Title: Pop7 – Ribonuclease P protein subunit p20 in Rattus norvegicus

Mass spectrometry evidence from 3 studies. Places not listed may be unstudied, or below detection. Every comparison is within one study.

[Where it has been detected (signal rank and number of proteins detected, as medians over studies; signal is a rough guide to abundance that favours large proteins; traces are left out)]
INS-1 cells; rank 3200 of 5000 (1 study)
INS-1E cells; rank 6200 of 10000 (1 study)

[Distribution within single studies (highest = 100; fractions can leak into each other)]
fractions of INS-1E cells: nucleus 100, whole 19, membranes 17, cytoplasm 12

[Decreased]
3 days of differentiation vs undifferentiated myoblasts — membrane-enriched fraction of rat L6 myoblast cell line differentiated into myotubes — 1.3x (n=3)
7-day myotubes vs undifferentiated myoblasts — membrane-enriched fraction of rat L6 myoblast cell line differentiated into myotubes — 1.3x (n=3)

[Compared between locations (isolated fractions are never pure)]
nucleus vs total lysate — Rattus norvegicus INS-1E cells — 4.9x higher (n=3)